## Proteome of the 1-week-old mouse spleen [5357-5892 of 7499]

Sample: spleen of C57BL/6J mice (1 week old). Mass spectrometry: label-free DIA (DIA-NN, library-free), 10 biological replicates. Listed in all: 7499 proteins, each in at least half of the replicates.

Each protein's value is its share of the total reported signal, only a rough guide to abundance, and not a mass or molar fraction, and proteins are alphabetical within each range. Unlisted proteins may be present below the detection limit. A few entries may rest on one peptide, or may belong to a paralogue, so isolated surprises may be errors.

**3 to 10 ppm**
Aasdhppt – L-aminoadipate-semialdehyde dehydrogenase-phosphopantetheinyl transferase
Abcb8 – Mitochondrial potassium channel ATP-binding subunit
Abcc4 – ATP-binding cassette sub-family C member 4
Acap1 – Arf-GAP with coiled-coil, ANK repeat and PH domain-containing protein 1
Acbd5 – Acyl-CoA-binding domain-containing protein 5
Ace – Angiotensin-converting enzyme
Acot3 – Acyl-coenzyme A thioesterase 3
Adcy6 – Adenylate cyclase type 6
Afmid – Kynurenine formamidase
Aftph – Aftiphilin
Agrn – Agrin
Ahdc1 – Transcription factor Gibbin
Aida – Axin interactor, dorsalization-associated protein
Aif1l – Allograft inflammatory factor 1-like
Akap1 – A-kinase anchor protein 1, mitochondrial
Akap10 – A-kinase anchor protein 10, mitochondrial
Akap11 – A kinase (PRKA) anchor protein 11
Akap8l – A-kinase anchor protein 8-like
Akap9 – A-kinase anchor protein 9
Aldh3a1 – Aldehyde dehydrogenase, dimeric NADP-preferring
Alg8 – Dolichyl pyrophosphate Glc1Man9GlcNAc2 alpha-1,3-glucosyltransferase
Alg9 – Alpha-1,2-mannosyltransferase ALG9
Alox5 – Polyunsaturated fatty acid 5-lipoxygenase
Amacr – Alpha-methylacyl-CoA racemase
Anapc16 – Anaphase-promoting complex subunit 16
Angptl2 – Angiopoietin-related protein 2
Ankrd31 – Ankyrin repeat domain-containing protein 31
Ankrd54 – Ankyrin repeat domain-containing protein 54
App – Amyloid-beta precursor protein
Arap3 – Arf-GAP with Rho-GAP domain, ANK repeat and PH domain-containing protein 3
Arfip2 – Arfaptin-2
Arhgap30 – Rho GTPase-activating protein 30
Arhgap4 – Rho GTPase-activating protein 4
Arid4a – AT-rich interactive domain-containing protein 4A
Armcx3 – Armadillo repeat-containing X-linked protein 3
Arrdc1 – Arrestin domain-containing protein 1
Atg16l1 – Autophagy-related protein 16-1
Atg2b – Autophagy-related protein 2 homolog B
Atp13a3 – Polyamine-transporting ATPase 13A3
Atp6ap2 – Renin receptor
Atp6v0a2 – V-type proton ATPase 116 kDa subunit a 2
Atp7b – Copper-transporting ATPase 2
AU041133 – Expressed sequence AU041133
B3galt6 – Beta-1,3-galactosyltransferase 6
Bag3 – BAG family molecular chaperone regulator 3
Bag4 – BAG family molecular chaperone regulator 4
Bank1 – B-cell scaffold protein with ankyrin repeats
Bbs1 – BBSome complex member BBS1
Bbx – HMG box transcription factor BBX
Blnk – B-cell linker protein
Bnip3 – BCL2/adenovirus E1B 19 kDa protein-interacting protein 3
Borcs5 – BLOC-1-related complex subunit 5
Borcs7 – BLOC-1-related complex subunit 7
Brap – BRCA1-associated protein
Brat1 – Integrator complex assembly factor BRAT1
Brca1 – Breast cancer type 1 susceptibility protein homolog
Btd – Biotinidase
C1galt1 – Glycoprotein-N-acetylgalactosamine 3-beta-galactosyltransferase 1
C1qa – Complement C1q subcomponent subunit A
C1qb – Complement C1q subcomponent subunit B
C2cd5 – C2 domain-containing protein 5
C5ar1 – C5a anaphylatoxin chemotactic receptor 1
Camsap2 – Calmodulin-regulated spectrin-associated protein 2
Carmil1 – F-actin-uncapping protein LRRC16A
Casp9 – Caspase-9
Cav2 – Caveolin-2
Ccdc71l – Coiled-coil domain-containing 71-like
Ccdc88a – Girdin
Ccm2 – Cerebral cavernous malformations protein 2 homolog
Ccnb1 – G2/mitotic-specific cyclin-B1
Ccnt1 – Cyclin-T1
Cd1d1 – Antigen-presenting glycoprotein CD1d1
Cd22 – B-cell receptor CD22
Cd5 – T-cell surface glycoprotein CD5
Cd55 – Complement decay-accelerating factor, GPI-anchored
Cdc27 – Cell division cycle protein 27 homolog
Cdc42se2 – CDC42 small effector protein 2
Cdca2 – Cell division cycle-associated protein 2
Cdkal1 – Threonylcarbamoyladenosine tRNA methylthiotransferase
Ceacam1 – Cell adhesion molecule CEACAM1
Cebpzos – Protein CEBPZOS
Celsr1 – Cadherin EGF LAG seven-pass G-type receptor 1
Cemip2 – Cell surface hyaluronidase
Cep135 – Centrosomal protein of 135 kDa
Cep350 – Centrosome-associated protein 350
Cep55 – Centrosomal protein of 55 kDa
Cep57 – Centrosomal protein of 57 kDa
Cfap36 – Cilia- and flagella-associated protein 36
Cfp – Properdin
Chac2 – Putative glutathione-specific gamma-glutamylcyclotransferase 2
Chchd5 – Coiled-coil-helix-coiled-coil-helix domain-containing protein 5
Chm – Rab proteins geranylgeranyltransferase component A 1
Chmp7 – Charged multivesicular body protein 7
Cic – Protein capicua homolog
Clasrp – CLK4-associating serine/arginine rich protein
Clpb – Mitochondrial disaggregase
Cmc4 – Cx9C motif-containing protein 4
Cmtm6 – CKLF-like MARVEL transmembrane domain-containing protein 6
Cmya5 – Cardiomyopathy-associated protein 5
Cnnm4 – Metal transporter CNNM4
COA4 – Cytochrome c oxidase assembly factor 4 homolog, mitochondrial
Coa5 – Cytochrome c oxidase assembly factor 5
Coil – Coilin
Col15a1 – Collagen alpha-1(XV) chain
Copz2 – Coatomer subunit zeta-2
Coq8b – Atypical kinase COQ8B, mitochondrial
Coro2a – Coronin-2A
Cox11 – Cytochrome c oxidase assembly protein COX11, mitochondrial
Cox15 – Heme A synthase COX15
Cpd – Carboxypeptidase D
Creld1 – Protein disulfide isomerase Creld1
Ctbs – Di-N-acetylchitobiase
Ctla2a – Protein CTLA-2-alpha
Ctsk – Cathepsin K
Custos – Protein CUSTOS
Cwc25 – Pre-mRNA-splicing factor CWC25 homolog
Cyb5r4 – Cytochrome b5 reductase 4
Dcaf11 – DDB1- and CUL4-associated factor 11
Dct – L-dopachrome tautomerase
Dcxr – L-xylulose reductase
Dda1 – DET1- and DDB1-associated protein 1
Ddx51 – ATP-dependent RNA helicase DDX51
Dgcr6 – Protein DGCR6
Dgcr8 – Microprocessor complex subunit DGCR8
Dgkb – Diacylglycerol kinase beta
Dhtkd1 – 2-oxoadipate dehydrogenase complex component E1
Dhx35 – RNA helicase
Diaph2 – Protein diaphanous homolog 2
Diaph3 – Protein diaphanous homolog 3
Dnaaf4 – Dynein axonemal assembly factor 4
Dnajc5 – DnaJ homolog subfamily C member 5
Dock11 – Dedicator of cytokinesis protein 11
Dop1b – Protein DOP1B
Dpp7 – Dipeptidyl peptidase 2
DSCC1 – Sister chromatid cohesion protein DCC1
Dusp23 – Dual specificity protein phosphatase 23
Dvl2 – Segment polarity protein dishevelled homolog DVL-2
Dvl3 – Segment polarity protein dishevelled homolog DVL-3
Ecd – Protein ecdysoneless homolog
Edem3 – ER degradation-enhancing alpha-mannosidase-like protein 3
Efhd1 – EF-hand domain-containing protein D1
Efnb1 – Ephrin-B1
Eif4ebp1 – Eukaryotic translation initiation factor 4E-binding protein 1
Emilin2 – EMILIN-2
Enpep – Glutamyl aminopeptidase
Eogt – EGF domain-specific O-linked N-acetylglucosamine transferase
Epb41l1 – Band 4.1-like protein 1
Epm2aip1 – EPM2A-interacting protein 1
Epn2 – Epsin-2
Epn3 – Epsin-3
Eps8 – Epidermal growth factor receptor kinase substrate 8
Ergic2 – Endoplasmic reticulum-Golgi intermediate compartment protein 2
Erlec1 – Endoplasmic reticulum lectin 1
Esco2 – N-acetyltransferase ESCO2
F10 – Coagulation factor X
Fahd2a – Oxaloacetate tautomerase Fahd2a, mitochondrial
Faim – Fas apoptotic inhibitory molecule 1
Fam151b – Protein FAM151B
Fam234a – Protein FAM234A
Fam3a – Protein FAM3A
Fam89b – Leucine repeat adapter protein 25
Fanci – Fanconi anemia group I protein homolog
Fbxo6 – F-box only protein 6
Fbxw11 – F-box/WD repeat-containing protein 11
Fcgr3 – Low affinity immunoglobulin gamma Fc region receptor III
Fdft1 – Squalene synthase
Fes – Tyrosine-protein kinase Fes/Fps
Fez2 – Fasciculation and elongation protein zeta-2
Fgd2 – FYVE, RhoGEF and PH domain-containing protein 2
Fgd3 – FYVE, RhoGEF and PH domain-containing protein 3
Fkbp11 – Peptidyl-prolyl cis-trans isomerase FKBP11
Fra10ac1 – Protein FRA10AC1 homolog
Frem1 – FRAS1-related extracellular matrix protein 1
Frem2 – FRAS1-related extracellular matrix protein 2
Fstl1 – Follistatin-related protein 1
Fuca2 – Plasma alpha-L-fucosidase
Fuom – Fucose mutarotase
Fyco1 – FYVE and coiled-coil domain-containing protein 1
Fyn – Tyrosine-protein kinase Fyn
Gabra3 – Gamma-aminobutyric acid receptor subunit alpha-3
Gan – Gigaxonin
Gbp3 – Guanylate-binding protein 3
Gc – Vitamin D-binding protein
Gcc2 – GRIP and coiled-coil domain-containing protein 2
Gemin4 – Gem (Nuclear organelle) associated protein 4
Ggact – Gamma-glutamylaminecyclotransferase
Ggh – Gamma-glutamyl hydrolase
Gimap1 – GTPase IMAP family member 1
Gimap7 – GTPase, IMAP family member 7
Gimap9 – GTPase IMAP family member 9
Gkap1 – G kinase-anchoring protein 1
Gm10033 – Predicted gene 10033
Gm12394 – Predicted gene 12394
Gm50478 – Predicted gene, 50478
Gopc – Golgi-associated PDZ and coiled-coil motif-containing protein
Gpn1 – GPN-loop GTPase 1
Gpsm1 – G-protein-signaling modulator 1
Gpx8 – Probable glutathione peroxidase 8
Gse1 – Genetic suppressor element 1
Gskip – GSK3B-interacting protein
Gtf2h2 – General transcription factor IIH subunit 2
H2-T24 – Histocompatibility 2, T region locus 24
Haus3 – HAUS augmin-like complex subunit 3
Haus6 – HAUS augmin-like complex, subunit 6
Hax1 – HCLS1-associated protein X-1
Hcn2 – Potassium/sodium hyperpolarization-activated cyclic nucleotide-gated channel 2
Hdac7 – Histone deacetylase 7
Hdgfl3 – Hepatoma-derived growth factor-related protein 3
Heatr5b – HEAT repeat-containing protein 5B
Hemk2 – Methyltransferase HEMK2
Hif1an – Hypoxia-inducible factor 1-alpha inhibitor
Hmg20b – SWI/SNF-related matrix-associated actin-dependent regulator of chromatin subfamily E member 1-related
Hs2st1 – Heparan sulfate 2-O-sulfotransferase 1
Hvcn1 – Voltage-gated hydrogen channel 1
Idua – Alpha-L-iduronidase
Ier3ip1 – Immediate early response 3-interacting protein 1
Ift22 – Intraflagellar transport protein 22 homolog
Ighd – Immunoglobulin heavy constant delta
Ighv1-42 – Immunoglobulin heavy variable V1-42
Ighv1-81 – Immunoglobulin heavy variable 1-81
Ighv10-3 – Immunoglobulin heavy variable V10-3
Igsf3 – Immunoglobulin superfamily member 3
Ikbip – Inhibitor of nuclear factor kappa-B kinase-interacting protein
Il10rb – Interleukin-10 receptor subunit beta
Il1rap – Interleukin-1 receptor accessory protein
Il2rg – Cytokine receptor common subunit gamma
Irak4 – Interleukin-1 receptor-associated kinase 4
Irf5 – Interferon regulatory factor 5
Irgm2 – Immunity-related GTPase family M protein 2
Itgb2l – Integrin beta-2-like protein
Itih4 – Inter alpha-trypsin inhibitor, heavy chain 4
Kat8 – Histone acetyltransferase KAT8
Katnal1 – Katanin p60 ATPase-containing subunit A-like 1
Kctd10 – BTB/POZ domain-containing adapter for CUL3-mediated RhoA degradation protein 3
Kctd5 – BTB/POZ domain-containing protein KCTD5
Kdelr1 – ER lumen protein-retaining receptor 1
Kiaa0513 – Uncharacterized protein KIAA0513
Kidins220 – Kinase D-interacting substrate 220
Kif3b – Kinesin-like protein KIF3B
Kit – Mast/stem cell growth factor receptor Kit
Klhdc2 – Kelch domain-containing protein 2
L2hgdh – L-2-hydroxyglutarate dehydrogenase, mitochondrial
L3hypdh – Trans-L-3-hydroxyproline dehydratase
Lama2 – Laminin subunit alpha-2
Larp1b – La ribonucleoprotein 1B
Letmd1 – LETM1 domain-containing protein 1
Lgals8 – Galectin-8
Lhpp – Phospholysine phosphohistidine inorganic pyrophosphate phosphatase
Litaf – Lipopolysaccharide-induced tumor necrosis factor-alpha factor homolog
Lmf1 – Lipase maturation factor 1
Lrch4 – Leucine-rich repeat and calponin homology domain-containing protein 4
Lrrc25 – Leucine-rich repeat-containing protein 25
Mad2l1bp – MAD2L1-binding protein
Malsu1 – Mitochondrial assembly of ribosomal large subunit protein 1
Map2 – Microtubule-associated protein 2
Map3k7 – Mitogen-activated protein kinase kinase kinase 7
Map7 – Ensconsin
Mau2 – MAU2 chromatid cohesion factor homolog
Mcoln3 – Mucolipin-3
Mcpt4 – Mast cell protease 4
Mea1 – Male-enhanced antigen 1
Med11 – Mediator of RNA polymerase II transcription subunit 11
Med14 – Mediator of RNA polymerase II transcription subunit 14
Med16 – Mediator of RNA polymerase II transcription subunit 16
Med19 – Mediator of RNA polymerase II transcription subunit 19
Med20 – Mediator of RNA polymerase II transcription subunit 20
Med23 – Mediator of RNA polymerase II transcription subunit 23
Med31 – Mediator of RNA polymerase II transcription subunit 31
Med8 – Mediator of RNA polymerase II transcription subunit 8
Meis1 – Homeobox protein Meis1
Mest – Mesoderm-specific transcript protein
Mettl2 – tRNA N(3)-cytidine methyltransferase METTL2
Mgat1 – Alpha-1,3-mannosyl-glycoprotein 2-beta-N-acetylglucosaminyltransferase
Micu2 – Calcium uptake protein 2, mitochondrial
Mindy2 – Ubiquitin carboxyl-terminal hydrolase MINDY-2
Mindy3 – Ubiquitin carboxyl-terminal hydrolase MINDY-3
Mlst8 – Target of rapamycin complex subunit LST8
Mlycd – Malonyl-CoA decarboxylase, mitochondrial
Mocs2 – Molybdopterin synthase catalytic subunit
Mogat1 – 2-acylglycerol O-acyltransferase 1
Morc2a – ATPase MORC2A
Mpp7 – MAGUK p55 subfamily member 7
Mrgbp – MRG/MORF4L-binding protein
Mrpl35 – Large ribosomal subunit protein bL35m
Mrpl51 – Large ribosomal subunit protein mL51
Mrpl57 – Large ribosomal subunit protein mL63
Mrps10 – Small ribosomal subunit protein uS10m
Mrps12 – Small ribosomal subunit protein uS12m
Mrps14 – Small ribosomal subunit protein uS14m
Mrps25 – Small ribosomal subunit protein mS25
Msr1 – Macrophage scavenger receptor types I and II
Mthfs – 5-formyltetrahydrofolate cyclo-ligase
Mtm1 – Myotubularin
Mtss2 – Protein MTSS 2
Naa12 – N-terminal amino-acid N(alpha)-acetyltransferase NatA
Naa16 – N-alpha-acetyltransferase 16, NatA auxiliary subunit
Nagpa – N-acetylglucosamine-1-phosphodiester alpha-N-acetylglucosaminidase
Ncoa2 – Nuclear receptor coactivator 2
Ndufaf4 – NADH dehydrogenase [ubiquinone] 1 alpha subcomplex assembly factor 4
Ndufaf5 – Arginine-hydroxylase NDUFAF5, mitochondrial
Necap1 – Adaptin ear-binding coat-associated protein 1
Nfatc2ip – NFATC2-interacting protein
Nfic – Nuclear factor 1 C-type
Nfkbia – NF-kappa-B inhibitor alpha
Ngfr – Tumor necrosis factor receptor superfamily member 16
Nkap – NF-kappa-B-activating protein
Nkrf – NF-kappa-B-repressing factor
Nkx1-2 – NK1 transcription factor-related protein 2
Noa1 – Nitric oxide-associated protein 1
Noc4l – Nucleolar complex protein 4 homolog
Nol8 – Nucleolar protein 8
Npnt – Nephronectin
Nrbf2 – Nuclear receptor-binding factor 2
Nrp1 – Neuropilin-1
Nsmce3 – Non-structural maintenance of chromosomes element 3 homolog
Ntn4 – Netrin-4
Nup42 – Nucleoporin NUP42
Nxn – Nucleoredoxin
Obsl1 – Obscurin-like protein 1
Oplah – 5-oxoprolinase
Or4c102 – Olfactory receptor
Orc5 – Origin recognition complex subunit 5
Otub2 – Ubiquitin thioesterase OTUB2
Oxr1 – Oxidation resistance protein 1
P4ha2 – Prolyl 4-hydroxylase subunit alpha-2
Pabir1 – P2R1A-PPP2R2A-interacting phosphatase regulator 1
Pabpc6 – Polyadenylate-binding protein
Pacc1 – Proton-activated chloride channel
Pafah2 – Platelet-activating factor acetylhydrolase 2, cytoplasmic
Pag1 – Phosphoprotein associated with glycosphingolipid-enriched microdomains 1
Pals1 – Protein PALS1
Parp10 – Protein mono-ADP-ribosyltransferase PARP10
Pask – PAS domain-containing serine/threonine-protein kinase
Pawr – PRKC apoptosis WT1 regulator protein
Paxip1 – PAX-interacting protein 1
Pbx1 – Pre-B-cell leukemia transcription factor 1
Pcmtd2 – Protein-L-isoaspartate O-methyltransferase domain-containing protein 2
Pcyt1b – Choline-phosphate cytidylyltransferase B
Pde4d – 3',5'-cyclic-AMP phosphodiesterase 4D
Pdk2 – [Pyruvate dehydrogenase (acetyl-transferring)] kinase isozyme 2, mitochondrial
Pdrg1 – p53 and DNA damage-regulated protein 1
Pdzd8 – PDZ domain-containing protein 8
Pex11b – Peroxisomal membrane protein 11B
Pfkfb4 – 6-phosphofructo-2-kinase/fructose-2,6-bisphosphatase 4
Pgghg – Protein-glucosylgalactosylhydroxylysine glucosidase
Phaf1 – Phagosome assembly factor 1
Phf23 – PHD finger protein 23
Phykpl – 5-phosphohydroxy-L-lysine phospho-lyase
Pi4k2a – Phosphatidylinositol 4-kinase type 2-alpha
Pias1 – E3 SUMO-protein ligase PIAS1
Pias4 – E3 SUMO-protein ligase PIAS4
Piezo1 – Piezo-type mechanosensitive ion channel component 1
Pik3cb – Phosphatidylinositol 4,5-bisphosphate 3-kinase catalytic subunit beta isoform
Pip4p2 – Type 2 phosphatidylinositol 4,5-bisphosphate 4-phosphatase
Pip5k1a – Phosphatidylinositol 4-phosphate 5-kinase type-1 alpha
Plekha2 – Pleckstrin homology domain-containing family A member 2
Plekhj1 – Pleckstrin homology domain-containing family J member 1
Plg – Plasminogen
Plin2 – Perilipin-2
Plpp3 – Phospholipid phosphatase 3
Plxna1 – Plexin-A1
Pmfbp1 – Polyamine-modulated factor 1-binding protein 1
Pole2 – DNA polymerase epsilon subunit 2
Polr1f – DNA-directed RNA polymerase I subunit RPA43
Polr3b – DNA-directed RNA polymerase III subunit RPC2
Pop4 – Ribonuclease P protein subunit p29
Pop7 – Ribonuclease P protein subunit p20
Ppp1r12b – Protein phosphatase 1 regulatory subunit 12B
Ppp1r13b – Apoptosis-stimulating of p53 protein 1
Ppp1r3f – Protein phosphatase 1 regulatory subunit 3F
Ppp4r3b – Serine/threonine-protein phosphatase 4 regulatory subunit 3B
Prdx6b – Peroxiredoxin-6
Prepl – Prolyl endopeptidase-like
Primpol – DNA-directed primase/polymerase protein
Prkdc – DNA-dependent protein kinase catalytic subunit
Pros1 – Vitamin K-dependent protein S
Prrc2b – Protein PRRC2B
Psmg4 – Proteasome assembly chaperone 4
Ptcd2 – Pentatricopeptide repeat-containing protein 2, mitochondrial
Ptprf – Receptor-type tyrosine-protein phosphatase F
Pus7l – Pseudouridylate synthase PUS7L
Q3U6N9 – UPF0488 protein C8orf33 homolog
Q9CWU4 – UPF0690 protein C1orf52 homolog
R3hcc1l – Coiled-coil domain-containing protein R3HCC1L
Rab11fip1 – Rab11 family-interacting protein 1
Rab11fip5 – Rab11 family-interacting protein 5
Rab24 – Ras-related protein Rab-24
Rab31 – Ras-related protein Rab-31
Rab3b – Ras-related protein Rab-3B
Rabep1 – Rab GTPase-binding effector protein 1
Ramp2 – Receptor activity-modifying protein 2
Rapgef2 – Rap guanine nucleotide exchange factor 2
Rassf5 – Ras association domain-containing protein 5
Rbck1 – RanBP-type and C3HC4-type zinc finger-containing protein 1
Rchy1 – RING finger and CHY zinc finger domain-containing protein 1
Reep3 – Receptor expression-enhancing protein 3
Rex1bd – Required for excision 1-B domain-containing protein
Rfx1 – MHC class II regulatory factor RFX1
Rgs12 – Regulator of G-protein signaling 12
Rimoc1 – RAB7A-interacting MON1-CCZ1 complex subunit 1
Riok1 – Serine/threonine-protein kinase RIO1
Riox1 – Ribosomal oxygenase 1
Rnase4 – Ribonuclease 4
Rnasel – 2-5A-dependent ribonuclease
Rnf214 – RING finger protein 214
Rnf31 – E3 ubiquitin-protein ligase RNF31
Rnf4 – E3 ubiquitin-protein ligase RNF4
Rptor – Regulatory-associated protein of mTOR
Rpusd2 – Pseudouridylate synthase RPUSD2
Rrp7a – Ribosomal RNA-processing protein 7 homolog A
Rrp8 – Ribosomal RNA-processing protein 8
Rsbn1l – Round spermatid basic protein 1-like
Rubcnl – Protein associated with UVRAG as autophagy enhancer
Samsn1 – SAM domain-containing protein SAMSN-1
Sash1 – SAM and SH3 domain-containing protein 1
Scamp1 – Secretory carrier-associated membrane protein 1
Scarf2 – Scavenger receptor class F member 2
Scnm1 – Sodium channel modifier 1
Sco1 – Protein SCO1 homolog, mitochondrial
Sco2 – Protein SCO2 homolog, mitochondrial
Selenon – Selenoprotein N
Selenoo – Protein adenylyltransferase SelO, mitochondrial
Setdb1 – Histone-lysine N-methyltransferase SETDB1
Sfr1 – Swi5-dependent recombination DNA repair protein 1 homolog
Sfrp1 – Secreted frizzled-related protein 1
Sgk3 – Serine/threonine-protein kinase Sgk3
Shfl – Shiftless antiviral inhibitor of ribosomal frameshifting protein homolog
Sik3 – Serine/threonine-protein kinase SIK3
Sipa1l1 – Signal-induced proliferation-associated 1-like protein 1
Slc12a9 – Solute carrier family 12 member 9
Slc16a3 – Monocarboxylate transporter 4
Slc33a1 – Acetyl-coenzyme A transporter 1
Slc7a6os – Probable RNA polymerase II nuclear localization protein SLC7A6OS
Slc7a7 – Y+L amino acid transporter 1
Slc9a6 – Sodium/hydrogen exchanger 6
Slfn9 – Schlafen family member 9
Slu7 – Pre-mRNA-splicing factor SLU7
Slx9 – Ribosome biogenesis protein SLX9 homolog
Smarcal1 – SWI/SNF-related matrix-associated actin-dependent regulator of chromatin subfamily A-like protein 1
Smc5 – Structural maintenance of chromosomes protein 5
Smg1 – Serine/threonine-protein kinase SMG1
Smg5 – Nonsense-mediated mRNA decay factor SMG5
Smpd2 – Sphingomyelin phosphodiesterase 2
Smpd3 – Sphingomyelin phosphodiesterase 3
Snx15 – Sorting nexin-15
Snx19 – Sorting nexin-19
Snx30 – Sorting nexin-30
Snx33 – Sorting nexin-33
Soat1 – Sterol O-acyltransferase 1
Specc1l – Cytospin-A
Spi1 – Transcription factor PU.1
Srcap – Snf2-related CREBBP activator protein
Srpk2 – SRSF protein kinase 2
Ss18 – Protein SSXT
Ssbp3 – Single-stranded DNA-binding protein 3
St3gal1 – CMP-N-acetylneuraminate-beta-galactosamide-alpha-2,3-sialyltransferase 1
Stk11 – Serine/threonine-protein kinase STK11
Stk16 – Serine/threonine-protein kinase 16
Stx11 – Syntaxin-11
Stx16 – Syntaxin-16
Taf5 – Transcription initiation factor TFIID subunit 5
Taf5l – TAF5-like RNA polymerase II p300/CBP-associated factor-associated factor 65 kDa subunit 5L
Tank – TRAF family member-associated NF-kappa-B activator
Taok1 – Serine/threonine-protein kinase TAO1
Taok2 – Serine/threonine-protein kinase TAO2
Tbc1d1 – TBC1 domain family member 1
Tceal5 – Transcription elongation factor A protein-like 5
Tcn2 – Transcobalamin-2
Telo2 – Telomere length regulation protein TEL2 homolog
Ten1 – CST complex subunit TEN1
Terf1 – Telomeric repeat-binding factor 1
Tex52 – Testis-expressed protein 52
Tfb1m – Dimethyladenosine transferase 1, mitochondrial
Tifa – TRAF-interacting protein with FHA domain-containing protein A
Tigar – Fructose-2,6-bisphosphatase TIGAR
Timd4 – T-cell immunoglobulin and mucin domain-containing protein 4
Timm17a – Mitochondrial import inner membrane translocase subunit Tim17-A
Tjp2 – Tight junction protein 2
Tmem147 – BOS complex subunit TMEM147
Tmem186 – Transmembrane protein 186
Tmem230 – Transmembrane protein 230
Tmem254 – Transmembrane protein 254
Tmem41b – Transmembrane protein 41B
Tmem63a – Mechanosensitive cation channel TMEM63A
Tmem70 – Transmembrane protein 70, mitochondrial
Tmlhe – Trimethyllysine dioxygenase, mitochondrial
Tnfrsf14 – Tumor necrosis factor receptor superfamily member 14
Tnip1 – TNFAIP3-interacting protein 1
Tns2 – Tensin-2
Tpst2 – Protein-tyrosine sulfotransferase 2
Traf6 – TNF receptor-associated factor 6
Trappc9 – Trafficking protein particle complex subunit 9
Triobp – TRIO and F-actin-binding protein
Trmt61a – tRNA (adenine(58)-N(1))-methyltransferase catalytic subunit TRMT61A
Tsen34 – tRNA-splicing endonuclease subunit Sen34
Tshz1 – Teashirt homolog 1
Tspan4 – Tetraspanin-4
Ttk – Dual specificity protein kinase TTK
Tut1 – Speckle targeted PIP5K1A-regulated poly(A) polymerase
Tut4 – Terminal uridylyltransferase 4
Ube3b – Ubiquitin-protein ligase E3B
Ubxn6 – UBX domain-containing protein 6
Ugt1a6b – UDP-glucuronosyltransferase
Unc119 – Protein unc-119 homolog A
Uprt – Uracil phosphoribosyltransferase homolog
Urb2 – URB2 ribosome biogenesis 2 homolog (S. cerevisiae)
Uri1 – Unconventional prefoldin RPB5 interactor
Ush2A – Usherin
Utp23 – rRNA-processing protein UTP23 homolog
Vps37b – Vacuolar protein sorting-associated protein 37B
Vps37c – Vacuolar protein sorting-associated protein 37C
Vps39 – Vam6/Vps39-like protein
Vps41 – Vacuolar protein sorting-associated protein 41 homolog
Washc2 – WASH complex subunit 2
Wdfy3 – WD repeat and FYVE domain-containing protein 3
Wdr13 – WD repeat-containing protein 13
Wdr45b – WD repeat domain phosphoinositide-interacting protein 3
Wdr81 – WD repeat-containing protein 81
Wdsub1 – WD repeat, SAM and U-box domain-containing protein 1
Wls – Protein wntless homolog
Wrn – Bifunctional 3'-5' exonuclease/ATP-dependent helicase WRN
Xpo6 – Exportin-6
Yeats4 – YEATS domain-containing protein 4
Yipf3 – Protein YIPF3
Ythdc1 – YTH domain-containing protein 1
Zdhhc5 – Palmitoyltransferase ZDHHC5
Zfp384 – Zinc finger protein 384
Zfp869 – Zinc finger protein 869
Zfp91 – E3 ubiquitin-protein ligase ZFP91
Zfyve19 – Abscission/NoCut checkpoint regulator
Znf148 – Zinc finger protein 148
Znf592 – Zinc finger protein 592
Znf652 – Zinc finger protein 652
Znf740 – Zinc finger protein 740
Znf800 – Zinc finger protein 800
Zswim8 – Zinc finger SWIM domain-containing protein 8